**Proteins of in vitro grown grey poplar (Populus × canescens) roots**

Grey poplar microcuttings were grown in sterile agar medium. Some plants were inoculated with the ectomycorrhizal fungus Paxillus involutus, which colonized only a few root tips, and some were exposed to lead nitrate. Whole root systems were collected and their proteins measured by label-free mass spectrometry. Proteins were identified against a plant-wide database, so many carry the names of their Arabidopsis or other plant homologues.

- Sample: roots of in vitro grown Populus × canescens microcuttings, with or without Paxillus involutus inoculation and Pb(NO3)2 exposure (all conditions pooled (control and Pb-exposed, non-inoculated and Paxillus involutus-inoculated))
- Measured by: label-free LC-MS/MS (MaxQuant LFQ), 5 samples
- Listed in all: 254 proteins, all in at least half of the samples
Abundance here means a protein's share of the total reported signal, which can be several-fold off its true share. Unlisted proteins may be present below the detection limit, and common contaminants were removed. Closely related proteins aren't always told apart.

gene or accession,protein name,matched species,share (%),found in
ATPB,"ATP synthase subunit beta, mitochondrial",Daucus carota,4.8,5/5
METK1,S-adenosylmethionine synthase 1,Populus ×,4.3,5/5
ACT7,Actin-7,Arabidopsis thaliana,4,5/5
EF1,Elongation factor 1-alpha,Manihot esculenta,3.1,5/5
PGH1,Enolase,Alnus glutinosa,2.5,5/5
HSC-2,Heat shock cognate 70 kDa protein 2,Solanum lycopersicum,2.4,5/5
TUBA4,Tubulin alpha-4 chain,Arabidopsis thaliana,2.3,5/5
ATPA,"ATP synthase subunit alpha, mitochondrial",Beta vulgaris,2.2,5/5
At1g60710/AGD2/At1g60750/…,Probable aldo-keto reductase 4,Arabidopsis thaliana,2.2,5/5
METE,5-methyltetrahydropteroyltriglutamate--homocysteine methyltransferase,Catharanthus roseus,2.1,5/5
TUBB5/TUBB8,Tubulin beta-5 chain,Arabidopsis thaliana,1.6,5/5
MD1,Malate dehydrogenase,Nicotiana tabacum,1.6,5/5
P09469,V-type proton ATPase catalytic subunit A,Citrus unshiu,1.6,5/5
GLN1,Glutamine synthetase,Alnus glutinosa,1.5,5/5
CAM5,Calmodulin,Bryonia dioica,1.3,5/5
CAT2,Catalase-2,Arabidopsis thaliana,1.1,5/5
VHA-B2,V-type proton ATPase subunit B 1,Arabidopsis thaliana,1.1,5/5
HSP70,Heat shock cognate 70 kDa protein,Petunia hybrida,1.1,5/5
OMT1,Caffeic acid 3-O-methyltransferase 1,Populus ×,1.1,5/5
SAHH,Adenosylhomocysteinase,Arabidopsis thaliana,1,5/5
HSC80,Heat shock cognate protein 80,Solanum lycopersicum,1,5/5
179B,Small ribosomal subunit protein uS2,Daucus carota,0.99,5/5
GAPC,"Glyceraldehyde-3-phosphate dehydrogenase, cytosolic",Atriplex nummularia,0.9,5/5
SS1,Sucrose synthase,Glycine max,0.89,5/5
MMDH,"Malate dehydrogenase, mitochondrial",Arabidopsis thaliana,0.88,5/5
SHM4,Serine hydroxymethyltransferase 4,Arabidopsis thaliana,0.87,5/5
ANT1,"ADP,ATP carrier protein 1, mitochondrial",Arabidopsis thaliana,0.84,5/5
P34105,NADP-dependent malic enzyme,Populus ×,0.79,5/5
PMA4,Plasma membrane ATPase 4,Nicotiana plumbaginifolia,0.79,5/5
PEPC,Phosphoenolpyruvate carboxylase,Medicago sativa,0.78,5/5
P50218,Isocitrate dehydrogenase [NADP],Nicotiana tabacum,0.78,5/5
P31657,Probable cinnamyl alcohol dehydrogenase,Populus ×,0.7,5/5
TIF4A-2,Eukaryotic initiation factor 4A-9,Arabidopsis thaliana,0.69,5/5
HSP70-2/HSP70-18,Heat shock 70 kDa protein 2,Arabidopsis thaliana,0.65,5/5
P04464,Calmodulin,Triticum aestivum,0.64,5/5
OASA1,Cysteine synthase,Arabidopsis thaliana,0.64,5/5
FRK2,Fructokinase-2,Arabidopsis thaliana,0.64,5/5
P12783,"Phosphoglycerate kinase, cytosolic",Triticum aestivum,0.61,5/5
CPN60B3,"RuBisCO large subunit-binding protein subunit beta, chloroplastic",Arabidopsis thaliana,0.61,5/5
LOS1,Elongation factor 2,Arabidopsis thaliana,0.59,5/5
PGAAIR,"Ketol-acid reductoisomerase, chloroplastic",Pisum sativum,0.58,5/5
P08824,RuBisCO large subunit-binding protein subunit alpha,Pisum sativum,0.53,5/5
RCS1,Cysteine synthase,Oryza sativa,0.51,5/5
LRP,Small ribosomal subunit protein uS2,Arabidopsis thaliana,0.49,5/5
RPL18C/RPL18B,Large ribosomal subunit protein eL18x,Arabidopsis thaliana,0.49,5/5
GAPC,"Glyceraldehyde-3-phosphate dehydrogenase, cytosolic",Antirrhinum majus,0.49,5/5
ACO3,"Aconitate hydratase 3, mitochondrial",Arabidopsis thaliana,0.48,5/5
RPS18A,Small ribosomal subunit protein uS13z/uS13y/uS13x,Arabidopsis thaliana,0.47,5/5
RPL11A/RPL11B,Large ribosomal subunit protein uL5z,Arabidopsis thaliana,0.47,5/5
SUS4,Sucrose synthase 4,Arabidopsis thaliana,0.46,5/5
P29409,"Phosphoglycerate kinase, chloroplastic",Spinacia oleracea,0.45,5/5
ARF1/ARF2-A/ARF2-B,ADP-ribosylation factor 1,Arabidopsis thaliana,0.44,5/5
HSP81-1/HSP81-2/HSP81-3,Heat shock protein 81-1,Oryza sativa,0.44,5/5
RAN1B/RAN1A,GTP-binding nuclear protein Ran1B,Arabidopsis thaliana,0.44,5/5
ASP2,"Aspartate aminotransferase, cytoplasmic isozyme 1",Arabidopsis thaliana,0.43,4/5
ADK2/ADK1,Adenosine kinase 2,Arabidopsis thaliana,0.43,5/5
RH56/RH15,DEAD-box ATP-dependent RNA helicase 56,Arabidopsis thaliana,0.42,5/5
REFA1,Elongation factor 1-alpha,Oryza sativa,0.42,5/5
PGM1,"2,3-bisphosphoglycerate-independent phosphoglycerate mutase",Mesembryanthemum crystallinum,0.41,5/5
MET,5-methyltetrahydropteroyltriglutamate--homocysteine methyltransferase,Plectranthus scutellarioides,0.41,5/5
Os05g0277500,Germin-like protein 5-1,Arabidopsis thaliana,0.41,4/5
At5g28840,"GDP-mannose 3,5-epimerase",Arabidopsis thaliana,0.41,5/5
P12424,Glutamine synthetase,Nicotiana plumbaginifolia,0.4,5/5
RPS13,Small ribosomal subunit protein uS15,Arabidopsis thaliana,0.4,5/5
O65316,Actin,Coleochaete scutata,0.38,4/5
ELF5A-1,Eukaryotic translation initiation factor 5A-2,Dianthus caryophyllus,0.38,4/5
A9PCL4,Peroxiredoxin-2,Populus ×,0.37,4/5
RPS4,Small ribosomal subunit protein eS4,Gossypium hirsutum,0.37,5/5
SUS1,Sucrose synthase 1,Arabidopsis thaliana,0.37,5/5
Q42961,"Phosphoglycerate kinase, chloroplastic",Nicotiana tabacum,0.36,5/5
Q43848,"Transketolase, chloroplastic",Solanum tuberosum,0.36,4/5
TKT3,"Transketolase, chloroplastic",Craterostigma plantagineum,0.36,5/5
HSP70,"Stromal 70 kDa heat shock-related protein, chloroplastic",Pisum sativum,0.36,5/5
psbA,Photosystem II protein D1,Chlamydomonas moewusii,0.36,5/5
CDC48D,Cell division control protein 48 homolog D,Arabidopsis thaliana,0.35,5/5
IDH1/IDH2/IDH3,"Isocitrate dehydrogenase [NAD] regulatory subunit 1, mitochondrial",Arabidopsis thaliana,0.35,5/5
PCKR1,Peptidyl-prolyl cis-trans isomerase,Catharanthus roseus,0.34,5/5
BIP5,Luminal-binding protein,Nicotiana tabacum,0.34,5/5
ACO1,"Aconitate hydratase, cytoplasmic",Arabidopsis thaliana,0.33,5/5
RACK1C,Small ribosomal subunit protein RACK1,Arabidopsis thaliana,0.33,5/5
RPS5,Small ribosomal subunit protein uS7,Cicer arietinum,0.32,5/5
PAF2/PAF1,Proteasome subunit alpha type-1-B,Arabidopsis thaliana,0.32,5/5
OASB,"Cysteine synthase, chloroplastic/chromoplastic",Arabidopsis thaliana,0.32,5/5
Q40345,"Isocitrate dehydrogenase [NADP], chloroplastic",Medicago sativa,0.32,5/5
RPL9,Large ribosomal subunit protein uL6,Oryza sativa,0.31,5/5
RPL8C/RPL8A,Large ribosomal subunit protein uL2x,Arabidopsis thaliana,0.3,4/5
RPS2D/RPS2B/RPS2A/…,Small ribosomal subunit protein uS5w,Arabidopsis thaliana,0.3,5/5
Os06g0486800,"Formate dehydrogenase, mitochondrial",Hordeum vulgare,0.29,3/5
ADH,Alcohol dehydrogenase,Fragaria ananassa,0.29,5/5
Q00834,Cysteine synthase,Spinacia oleracea,0.29,5/5
Os11g0148500/Os12g0145700,"Pyruvate kinase 1, cytosolic",Oryza sativa,0.29,5/5
RFNR2,"Ferredoxin--NADP reductase, root-type isozyme, chloroplastic",Arabidopsis thaliana,0.28,5/5
RPL40B,Ubiquitin,Avena sativa,0.28,5/5
NDK1,Nucleoside diphosphate kinase 1,Arabidopsis thaliana,0.28,3/5
PLD1,Phospholipase D alpha 1,Oryza sativa,0.28,5/5
P08440,"Fructose-bisphosphate aldolase, cytoplasmic isozyme",Zea mays,0.27,5/5
GRF4,14-3-3-like protein,Arabidopsis thaliana,0.27,5/5
P28734,"Aspartate aminotransferase, cytoplasmic",Daucus carota,0.27,5/5
UGD1,UDP-glucose 6-dehydrogenase 1,Arabidopsis thaliana,0.26,5/5
RABH1D/RABH1E/RABH1B/…,Ras-related protein RABH1d,Arabidopsis thaliana,0.25,5/5
PHOS32/PHOS34,Universal stress protein PHOS32,Arabidopsis thaliana,0.25,5/5
TUBB1,Tubulin beta-1 chain,Arabidopsis thaliana,0.25,5/5
POPTRDRAFT_831870/POPTR_0018s14250g,"Biotin carboxylase 1, chloroplastic",Populus ×,0.25,5/5
PGD1,"6-phosphogluconate dehydrogenase, decarboxylating 1, chloroplastic",Arabidopsis thaliana,0.25,5/5
RPS27A/RPS27B,Small ribosomal subunit protein eS27z,Arabidopsis thaliana,0.24,5/5
MS1/MS2,5-methyltetrahydropteroyltriglutamate--homocysteine methyltransferase 1,Arabidopsis thaliana,0.24,5/5
ENO1,Enolase 1,Zea mays,0.23,3/5
TBP1,26S proteasome regulatory subunit 6A homolog,Arabidopsis thaliana,0.23,5/5
ASP5,"Aspartate aminotransferase P2, mitochondrial",Arabidopsis thaliana,0.23,5/5
UGP,UTP--glucose-1-phosphate uridylyltransferase,Arabidopsis thaliana,0.23,5/5
CPN60II/CPN60I,"Chaperonin CPN60-2, mitochondrial",Zea mays,0.23,5/5
HSP70-14/HSP70-15,Heat shock 70 kDa protein 14,Arabidopsis thaliana,0.22,5/5
FdGOGAT,"Ferredoxin-dependent glutamate synthase, chloroplastic",Arabidopsis thaliana,0.22,5/5
HSP90-2/HSP90-3/HSP90-4,Heat shock protein 90-2,Arabidopsis thaliana,0.22,5/5
PLD1,Phospholipase D alpha 1,Nicotiana tabacum,0.22,5/5
RPS3A,Small ribosomal subunit protein eS1,Catharanthus roseus,0.21,5/5
GGAT2/GGAT1,Glutamate--glyoxylate aminotransferase 2,Arabidopsis thaliana,0.21,5/5
PAL,Phenylalanine ammonia-lyase,Populus ×,0.21,4/5
P04078,Glutamine synthetase cytosolic isozyme,Medicago sativa,0.21,5/5
H2B-3,Histone H2B.3,Arabidopsis thaliana,0.2,5/5
GDH2/GDH3,"Glutamate dehydrogenase 2, mitochondrial",Arabidopsis thaliana,0.2,5/5
SDH1-1/SDH1-2,"Succinate dehydrogenase [ubiquinone] flavoprotein subunit 1, mitochondrial",Arabidopsis thaliana,0.2,5/5
PER73/PER16/PER45,Peroxidase 73,Arabidopsis thaliana,0.2,5/5
Q01899,"Heat shock 70 kDa protein, mitochondrial",Phaseolus vulgaris,0.19,5/5
Q9M612,Nascent polypeptide-associated complex subunit alpha-like protein,Pinus taeda,0.19,5/5
TUBA1,Tubulin alpha-1 chain,Avena sativa,0.19,5/5
At4g27270/FQR1,Probable NAD(P)H dehydrogenase (quinone) FQR1-like 1,Arabidopsis thaliana,0.19,3/5
MDAR5,"Monodehydroascorbate reductase, chloroplastic/mitochondrial",Arabidopsis thaliana,0.19,3/5
PAE1,Proteasome subunit alpha type-5,Arabidopsis thaliana,0.18,5/5
RPL10,Large ribosomal subunit protein uL16,Arabidopsis thaliana,0.18,5/5
AFRR,"Monodehydroascorbate reductase, seedling isozyme",Cucumis sativus,0.18,4/5
FKBP15-2/FKBP15-1,Peptidyl-prolyl cis-trans isomerase FKBP15-2,Arabidopsis thaliana,0.18,4/5
PPC1,Phosphoenolpyruvate carboxylase,Arabidopsis thaliana,0.17,5/5
Q43299,Phosphoenolpyruvate carboxylase,Amaranthus hypochondriacus,0.17,3/5
FIB2/FIB1,rRNA 2'-O-methyltransferase fibrillarin 2,Arabidopsis thaliana,0.17,5/5
O23755,Elongation factor 2,Beta vulgaris,0.17,5/5
CAD1/CAD4,Probable cinnamyl alcohol dehydrogenase 1,Arabidopsis thaliana,0.17,3/5
SDH,Sorbitol dehydrogenase,Arabidopsis thaliana,0.16,4/5
NTRB/Os06g0327300,Thioredoxin reductase NTRB,Arabidopsis thaliana,0.16,4/5
CCT7,T-complex protein 1 subunit eta,Arabidopsis thaliana,0.15,5/5
PAB2/PAB1,Proteasome subunit alpha type-2-B,Arabidopsis thaliana,0.15,5/5
BAS1,"2-Cys peroxiredoxin BAS1, chloroplastic",Oryza sativa,0.15,5/5
PGI1,"Glucose-6-phosphate isomerase 1, chloroplastic",Arabidopsis thaliana,0.15,5/5
KAT1,"3-ketoacyl-CoA thiolase 1, peroxisomal",Arabidopsis thaliana,0.15,3/5
Os02g0220600/Os02g0220500,Elongation factor 1-gamma 1,Oryza sativa,0.15,5/5
GABA-TP1/GABA-TP3,"Gamma aminobutyrate transaminase 1, mitochondrial",Solanum lycopersicum,0.15,5/5
METK4,S-adenosylmethionine synthase 4,Populus ×,0.15,4/5
PGM1,"Phosphoglucomutase, cytoplasmic",Populus ×,0.15,5/5
PGIC1,"Glucose-6-phosphate isomerase, cytosolic 1",Clarkia arcuata,0.14,5/5
CSY5,"Citrate synthase 5, mitochondrial",Arabidopsis thaliana,0.14,5/5
CHC2/CHC1,Clathrin heavy chain 2,Arabidopsis thaliana,0.14,5/5
HSP70-7,"Heat shock 70 kDa protein 7, chloroplastic",Arabidopsis thaliana,0.14,4/5
psaC,Photosystem I iron-sulfur center,Adiantum capillus-veneris,0.14,5/5
Os02g0621700,"Succinate--CoA ligase [ADP-forming] subunit beta, mitochondrial",Arabidopsis thaliana,0.14,4/5
UAM3,UDP-arabinopyranose mutase 3,Oryza sativa,0.14,5/5
PAA1,Proteasome subunit alpha type-6,Glycine max,0.14,4/5
Os09g0509200,"Pyruvate dehydrogenase E1 component subunit beta-2, mitochondrial",Arabidopsis thaliana,0.14,4/5
psbC,Photosystem II CP43 reaction center protein,Atropa belladonna,0.14,4/5
ACT1,Actin-1,Arabidopsis thaliana,0.13,5/5
Q7SIC9,"Transketolase, chloroplastic",Zea mays,0.13,5/5
PGDH1,"D-3-phosphoglycerate dehydrogenase 1, chloroplastic",Arabidopsis thaliana,0.13,5/5
CDC48E/CDC48A,Cell division control protein 48 homolog E,Arabidopsis thaliana,0.13,3/5
E1,"Pyruvate dehydrogenase E1 component subunit alpha, mitochondrial",Arabidopsis thaliana,0.13,5/5
GDCSP,"Glycine dehydrogenase (decarboxylating), mitochondrial",Arabidopsis thaliana,0.12,4/5
PFP-ALPHA,Pyrophosphate--fructose 6-phosphate 1-phosphotransferase subunit alpha,Ricinus communis,0.12,5/5
TPIP1,"Triosephosphate isomerase, chloroplastic",Spinacia oleracea,0.12,5/5
P37225,"NAD-dependent malic enzyme 59 kDa isoform, mitochondrial",Solanum tuberosum,0.12,5/5
CD4B/CD4A,"ATP-dependent Clp protease ATP-binding subunit ClpA homolog CD4B, chloroplastic",Arabidopsis thaliana,0.11,4/5
AVP1,Pyrophosphate-energized vacuolar membrane proton pump 1,Arabidopsis thaliana,0.11,3/5
CCT6A/CCT6B,T-complex protein 1 subunit zeta 1,Arabidopsis thaliana,0.11,5/5
O64459,UTP--glucose-1-phosphate uridylyltransferase,Pyrus pyrifolia,0.11,3/5
RPT1,26S proteasome regulatory subunit 7,Arabidopsis thaliana,0.11,5/5
GR1,"Glutathione reductase, cytosolic",Arabidopsis thaliana,0.11,5/5
F12F1.32,Putative lactoylglutathione lyase,Arabidopsis thaliana,0.11,5/5
PDC3/PDC2/PDC1,Pyruvate decarboxylase 3,Arabidopsis thaliana,0.11,5/5
GSH1-1/GSH1-2,"Glutamate--cysteine ligase A, chloroplastic",Oryza sativa,0.11,5/5
ICDH,Peroxisomal isocitrate dehydrogenase [NADP],Arabidopsis thaliana,0.11,5/5
PURA,"Adenylosuccinate synthetase, chloroplastic",Populus ×,0.11,5/5
ACS,"Acetyl-coenzyme A synthetase, chloroplastic/glyoxysomal",Arabidopsis thaliana,0.1,5/5
At3g62120,"Proline--tRNA ligase, cytoplasmic",Arabidopsis thaliana,0.1,5/5
YCHF1,Obg-like ATPase 1,Oryza sativa,0.1,5/5
Os11g0104900/Os12g0104800,Clathrin heavy chain 1,Oryza sativa,0.1,4/5
SHKA/SHKB,"Phospho-2-dehydro-3-deoxyheptonate aldolase 1, chloroplastic",Arabidopsis thaliana,0.099,4/5
ACLB-2/ACLB-1,ATP-citrate synthase beta chain protein 2,Arabidopsis thaliana,0.096,5/5
IPI1,Isopentenyl-diphosphate Delta-isomerase I,Arabidopsis thaliana,0.094,5/5
P46513,Carbonic anhydrase 2,Flaveria bidentis,0.093,5/5
P38661,Probable protein disulfide-isomerase A6,Medicago sativa,0.093,3/5
psbD,Photosystem II D2 protein,Populus ×,0.093,4/5
RPN1A/RPN1B,26S proteasome non-ATPase regulatory subunit 2 homolog A,Arabidopsis thaliana,0.093,5/5
PAD1,Proteasome subunit alpha type-7,Arabidopsis thaliana,0.092,5/5
CYP97B2,"Cytochrome P450 97B2, chloroplastic",Glycine max,0.091,5/5
O81983,Serine--tRNA ligase,Helianthus annuus,0.091,5/5
CAB3,"Chlorophyll a-b binding protein of LHCII type I, chloroplastic",Cucumis sativus,0.09,5/5
SAHH,Adenosylhomocysteinase,Solanum lycopersicum,0.089,4/5
G6PDH,"Glucose-6-phosphate 1-dehydrogenase, cytoplasmic isoform",Arabidopsis thaliana,0.089,5/5
CYPRO1,Cyprosin,Cynara cardunculus,0.089,3/5
GAPA,"Glyceraldehyde-3-phosphate dehydrogenase A, chloroplastic",Arabidopsis thaliana,0.088,4/5
PFP-BETA,Pyrophosphate--fructose 6-phosphate 1-phosphotransferase subunit beta,Arabidopsis thaliana,0.088,5/5
P49299,"Citrate synthase, glyoxysomal",Cucurbita maxima,0.087,5/5
LHCB5,"Chlorophyll a-b binding protein CP26, chloroplastic",Populus ×,0.086,5/5
MPA1,Puromycin-sensitive aminopeptidase,Arabidopsis thaliana,0.086,5/5
RCA,"Ribulose bisphosphate carboxylase/oxygenase activase, chloroplastic",Arachis hypogaea,0.085,5/5
CHI2,Endochitinase A2,Populus ×,0.083,5/5
IMPA1,Importin subunit alpha-1,Arabidopsis thaliana,0.082,4/5
TUBB3,Tubulin beta-3 chain,Eleusine indica,0.082,5/5
P84986,Stable protein 1,Populus ×,0.081,5/5
RPS3AA,Small ribosomal subunit protein eS1z,Arabidopsis thaliana,0.08,4/5
RPL7B,Large ribosomal subunit protein uL30y,Arabidopsis thaliana,0.078,5/5
RPS23,Small ribosomal subunit protein uS12,Arabidopsis thaliana,0.078,4/5
RPL30,Large ribosomal subunit protein eL30,Arabidopsis thaliana,0.077,3/5
RPL4D/RPL4A,Large ribosomal subunit protein uL4y,Arabidopsis thaliana,0.077,3/5
NAD9,NADH dehydrogenase [ubiquinone] iron-sulfur protein 3,Arabidopsis thaliana,0.076,5/5
IDH5,"Isocitrate dehydrogenase [NAD] catalytic subunit 5, mitochondrial",Arabidopsis thaliana,0.076,4/5
SAR1A/SAR1B,Small COPII coat GTPase SAR1A,Arabidopsis thaliana,0.075,3/5
Q42806,"Pyruvate kinase, cytosolic isozyme",Glycine max,0.075,5/5
APX3/APX5,L-ascorbate peroxidase 3,Arabidopsis thaliana,0.075,3/5
PSBP,"Oxygen-evolving enhancer protein 2, chloroplastic",Pisum sativum,0.075,5/5
BSPA,Bark storage protein A,Populus ×,0.072,4/5
MPT3,"Mitochondrial phosphate carrier protein 3, mitochondrial",Arabidopsis thaliana,0.064,5/5
CATHB2/CATHB1,Cathepsin B-like protease 2,Arabidopsis thaliana,0.062,5/5
SIR1,"Sulfite reductase 1 [ferredoxin], chloroplastic",Glycine max,0.062,4/5
VIT_05s0020g04080,Acireductone dioxygenase 2,Arabidopsis thaliana,0.062,4/5
NAD-ME1,"NAD-dependent malic enzyme 1, mitochondrial",Arabidopsis thaliana,0.062,5/5
At5g13430,"Cytochrome b-c1 complex subunit Rieske-4, mitochondrial",Arabidopsis thaliana,0.061,3/5
SAHH,Adenosylhomocysteinase,Petroselinum crispum,0.061,5/5
RAB2A/RAB2B,Ras-related protein Rab-2-A,Arabidopsis thaliana,0.061,5/5
At5g13980,Probable alpha-mannosidase At5g13980,Arabidopsis thaliana,0.061,3/5
NAD7,NADH dehydrogenase [ubiquinone] iron-sulfur protein 2,Arabidopsis thaliana,0.059,3/5
GAPCP2,"Glyceraldehyde-3-phosphate dehydrogenase GAPCP2, chloroplastic",Arabidopsis thaliana,0.057,3/5
21D7,Probable 26S proteasome non-ATPase regulatory subunit 3,Arabidopsis thaliana,0.057,5/5
CAT3,Catalase isozyme 3,Nicotiana plumbaginifolia,0.055,4/5
RPN2B/RPN2A,26S proteasome non-ATPase regulatory subunit 1 homolog B,Arabidopsis thaliana,0.052,3/5
RPT6A/RPT6B,26S proteasome regulatory subunit 8 homolog A,Arabidopsis thaliana,0.051,5/5
PP2A3/PP2A4,Serine/threonine-protein phosphatase PP2A-3 catalytic subunit,Arabidopsis thaliana,0.05,4/5
RH14/RH46/RH30/…,DEAD-box ATP-dependent RNA helicase 14,Arabidopsis thaliana,0.046,5/5
PDI,Protein disulfide-isomerase,Arabidopsis thaliana,0.044,3/5
CYN,Cyanate hydratase,Populus ×,0.043,5/5
UBP13/UBP12,Ubiquitin C-terminal hydrolase 13,Arabidopsis thaliana,0.042,4/5
PDR1,Pleiotropic drug resistance protein 1,Arabidopsis thaliana,0.042,5/5
At5g09550/GDI1,Guanosine nucleotide diphosphate dissociation inhibitor At5g09550,Arabidopsis thaliana,0.042,5/5
ALDH10A9,"Aminoaldehyde dehydrogenase ALDH10A9, peroxisomal",Arabidopsis thaliana,0.04,5/5
UBC5A/UBC5B,Ubiquitin-conjugating enzyme E2 5A,Arabidopsis thaliana,0.038,3/5
PETE,"Plastocyanin B, chloroplastic",Populus ×,0.038,3/5
HXK7/HXK8/HXK2/…,Hexokinase-7,Oryza sativa,0.038,4/5
DRP1A,Dynamin-related protein 5A,Arabidopsis thaliana,0.036,3/5
CVA69.24,V-type proton ATPase catalytic subunit A,Gossypium hirsutum,0.032,5/5
CCT4,T-complex protein 1 subunit delta,Arabidopsis thaliana,0.028,3/5
At5g08530,"NADH dehydrogenase [ubiquinone] flavoprotein 1, mitochondrial",Arabidopsis thaliana,0.024,3/5
RPT4A/RPT4B,26S proteasome regulatory subunit 10B homolog A,Arabidopsis thaliana,0.022,4/5
GAD,Glutamate decarboxylase,Arabidopsis thaliana,0.022,3/5
ADH2,Alcohol dehydrogenase class-3,Arabidopsis thaliana,0.021,3/5
PPC2,Phosphoenolpyruvate carboxylase 2,Mesembryanthemum crystallinum,0.021,3/5
MFP,Peroxisomal fatty acid beta-oxidation multifunctional protein,Oryza sativa,0.019,3/5
APG1,"Glucose-6-phosphate 1-dehydrogenase, chloroplastic",Arabidopsis thaliana,0.017,3/5

Energy metabolism, the cytoskeleton and translation dominate the list, led by mitochondrial ATP synthase, actin, elongation factor 1-alpha and enolase. The methionine cycle is well represented by S-adenosylmethionine synthase, methionine synthase and adenosylhomocysteinase, which supply methyl groups for lignin monomers made by enzymes also seen here, such as caffeic acid O-methyltransferase and cinnamyl alcohol dehydrogenase. Vacuolar and plasma membrane proton pumps are also prominent.